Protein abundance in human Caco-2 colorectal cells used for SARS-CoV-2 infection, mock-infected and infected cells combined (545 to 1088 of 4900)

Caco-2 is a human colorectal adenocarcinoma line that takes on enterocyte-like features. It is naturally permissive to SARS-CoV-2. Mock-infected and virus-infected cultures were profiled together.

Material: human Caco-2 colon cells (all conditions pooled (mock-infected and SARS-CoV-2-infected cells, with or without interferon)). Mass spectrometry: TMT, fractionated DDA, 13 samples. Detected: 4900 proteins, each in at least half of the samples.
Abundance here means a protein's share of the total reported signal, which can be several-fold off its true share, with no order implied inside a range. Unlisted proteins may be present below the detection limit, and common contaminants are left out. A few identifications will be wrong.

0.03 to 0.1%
- Actin-related protein 2/3 complex subunit 1A (A0A1W2PNV4)
- ACAA1
- ACO1
- ACP1
- ACSF2
- ADD1
- ADK
- ADNP
- ADRM1
- ADSL
- ADSS2
- AFG3L2
- AK2
- AKR1A1
- AKR1B1
- ALDH1B1
- ANP32A
- ANXA1
- AP2B1
- API5
- APOE
- APRT
- ARID3A
- ARPC5
- ATOX1
- ATP6V1B2
- ATXN2L
- BAZ1B
- BCAT2
- BCCIP
- BCLAF1
- BLVRB
- BOP1
- BPNT1
- BTF3
- BUB3
- C1QBP
- CALD1
- CAMK2D
- CAPN1
- CAPZA2
- CAPZB
- CCAR1
- CCDC6
- CDC42
- CDH1
- CHMP4B
- CIAPIN1
- CMPK1
- COPS4
- COX5A
- COX5B
- CRABP1
- CS
- CSE1L
- CSNK2A2
- CSRP1
- CTSB
- DARS1
- DCTN1
- DCTN2
- DDAH1
- DDAH2
- DDX19A
- DDX23
- DDX27
- DDX42
- DDX6
- DKC1
- DNAJA1
- DNAJB1
- DNAJC3
- DNAJC7
- DNM2
- DNMT1
- DPP3
- DRG1
- DSG2
- EBNA1BP2
- EDC4
- EIF1
- EIF1AX/EIF1AY
- EIF3B
- EIF3C/EIF3CL
- EIF3G
- EIF4G2
- ELAVL1
- EPB41L1
- EPPK1
- ERP44
- ESD
- FABP1
- FSCN1
- FTSJ3
- FUBP1
- FUBP3
- GATD3
- GFM1
- GLO1
- GNL3
- GOLGB1
- GOT1
- GRPEL1
- GSN
- GSPT1
- GSR
- GSTO1
- H1-0
- HARS1
- HCFC1
- HEXB
- HINT1
- HMBS
- HMGB3
- HMGCS2
- HP1BP3
- HPRT1
- ILF2
- ITGB1
- KHDRBS1
- KIAA1217
- KIF4A
- KLC1
- KPNA2
- LAMA5
- LARP1
- LASP1
- LETM1
- LGALS3
- LUC7L2
- MAT2A
- MCCC2
- ME1
- METAP2
- MPHOSPH10
- MRE11
- MRTO4
- MTPN
- MTREX
- MYL12A/MYL12B
- MYO1B
- MYO1C
- MYO1D
- MYO6
- NAA50
- NAMPT
- NAP1L4
- NDUFS1
- NENF
- NNT
- NOLC1
- NPEPPS
- NSFL1C
- NUP93
- OSBP
- P4HA1
- PABPC4
- PACSIN2
- PAK2
- PAPSS1
- PBDC1
- PCBP2
- PDAP1
- PDHA1
- PDLIM5
- PDS5A
- PDXDC1
- PDZK1/PDZK1P1
- PKP3
- PNPT1
- POF1B
- POR
- PPID
- PPIF
- PPP1R12A
- PPT1
- PRDX3
- PRDX4
- PRKAR2A
- PRP4K
- PRPF40A
- PRPF6
- PRRC2C
- PSMA2
- PSMB1
- PSMD4
- PSMD6
- PSMD7
- PSME3
- PTGES2
- PTPN11
- PYGB
- PYGL
- RAB14
- RAB7A
- RAD23B
- RAE1
- RBM14
- RBM25
- RBM4
- RBMX
- RCN1
- REXO2
- RHOA
- RNF20
- RPL11
- RPL15
- RPL21
- RPL22
- RPL24
- RPL28
- RPL32
- RPS10
- RPS15
- RPS15A
- RPS16
- RPS18
- RPS25
- RRS1
- RSF1
- RTF1
- S100A11
- SART1
- SART3
- SCFD1
- SCP2
- SCRN1
- SEPHS1
- SEPTIN11
- SERPINB1
- SF3A3
- SH3GL1
- SLC25A10
- SLC25A3
- SLK
- SMARCA4
- SMARCC2
- SNRPA1
- SNRPB/SNRPN
- SOD2
- SPATS2L
- SPR
- SRP14
- SRP68
- SRRM2
- SRSF7
- SRSF9
- SSBP1
- SSRP1
- STAT1
- STMN1
- SUB1
- SUCLG1
- SUGT1
- SUPT5H
- SUPT6H
- TBCA
- TCEA1
- TFAM
- TGM2
- THRAP3
- TIMM44
- TJP1
- TLN2
- TMSB4X
- TPM3
- TPP2
- TPX2
- TRIM25
- TRMT10C
- TSFM
- TTLL12
- TUBB6
- TUBB8
- TWF1
- TXNDC5
- TXNRD1
- U2SURP
- UBAP2L
- UBE2C
- UBE2M
- UBE2N
- UGGT1
- UGP2
- UQCRC1
- UTP14A
- VAPA
- VARS1
- VASP
- VAT1
- VPS35
- XPNPEP1
- XRN2
- YBX1
- YWHAG
- ZC3H15

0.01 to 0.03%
- AATF
- ACADM
- ACAT2
- ACTL6A
- AHSA1
- AIMP2
- AIP
- AK3
- ALDH5A1
- ALDH9A1
- ANP32E
- ANXA7
- AP3B1
- APEH
- ARF1/ARF3
- ARFGAP1
- ARFIP1
- ARPC4
- ATP5PF
- ATP6V1A
- BASP1
- BZW2
- CAPN2
- CAPZA1
- CAT
- CBX1
- CBX5
- CDC73
- CDV3
- CHCHD3
- CHERP
- CLIC4
- CLINT1
- CLIP1
- CLPB
- CLPX
- CLUH
- CNDP2
- CNN3
- CNP
- CNPY2
- CORO1B
- COX4I1
- COX6B1
- CPNE1
- CPOX
- CPPED1
- CPSF6
- CSNK2A1/CSNK2A3
- CSTB
- CTNNB1
- DAZAP1
- DBNL
- DDB1
- DDOST
- DDX10
- DDX24
- DDX50
- DECR1
- DIS3
- DNAJB11
- DNAJC8
- DNM1L
- DYNC1LI2
- EHD4
- EHHADH
- EIF2A
- EIF2AK2
- EIF3H
- EIF3I
- EIF3J
- EIF4A3
- ERH
- ERO1A
- EXOSC10
- F11R
- FAM98B
- FBXO2
- FKBP1A
- FKBP8
- FLOT2
- GALM
- GAMT
- GCSH
- GLB1
- GNB2
- GNL1
- GNPDA1
- GOLPH3
- GRHPR
- GRWD1
- GSTA1
- GSTK1
- H2BC21/H2BC11/H2BC3/…
- H3C15
- HADH
- HIBCH
- HSP90AB2P
- HSPB1
- HTATIP2
- IDH3A
- ISOC1
- ITPA
- JPT2
- KDM3B
- KRT7
- LACTB2
- LAD1
- LRPAP1
- LSM2
- LUC7L3
- LYPLA1
- MAPK1
- MARCKS
- MCTS1/MCTS2
- METAP1
- MPST
- MRPL15
- MSH6
- MTA2
- MTAP
- MVP
- MYEF2
- NAA15
- NAPA
- NAT10
- NAXE
- NCAPH
- NDUFAF2
- NEDD8
- NIPSNAP1
- NLN
- NLRP2
- NMT1
- NSF
- NUCB1
- NUP50
- OCIAD1
- OGDH
- OPA1
- OTUB1
- PAFAH1B1
- PAK1
- PCK2
- PEPD
- PFDN2
- PFDN4
- PGLS
- PGP
- PITRM1
- PMPCA
- PNP
- POFUT1
- PPME1
- PPP2CB
- PREP
- PRMT1
- PRPF3
- PRPF4
- PSMA3
- PSMA4
- PSMB7
- PSME2
- PTMA
- PTRHD1
- PYCR1
- RAB5C
- RAVER1
- RBBP4
- RBM12
- RBM17
- RBM22
- RBM26
- RBM27
- RCC1
- RCN2
- RNF40
- RNPEP
- RPA3
- RPL14
- RPL18
- RPL26
- RPL27
- RPL27A
- RPL31
- RPL35
- RPS14
- RPS20
- RPS21
- RPS27
- S100A13
- SDHB
- SEC22B
- SEC23IP
- SEC31A
- SF1
- SF3A2
- SF3B6
- SFN
- SH3BGRL2
- SLC1A5
- SLC25A6
- SLIRP
- SNRNP70
- SNRPC
- SNU13
- SNX6
- SON
- SRI
- SRP9
- SRSF3
- SRSF6
- STK24
- TARDBP
- TBC1D4
- TBCB
- TCERG1
- TECR
- TMED4
- TNKS1BP1
- TOMM40
- TPD52
- TRA2B
- TRIP10
- TSR1
- TST
- TUBB2B
- TXNL1
- U2AF1
- UBE2K
- UBE2V1
- UCHL3
- UMPS
- UQCRB
- UQCRFS1
- USP10
- USP7
- UTRN
- VBP1
- VIM
- VPS4B
- WBP11
- XPO1
- YWHAH
- ZFR
- ZNF638
- ZPR1
- ZYX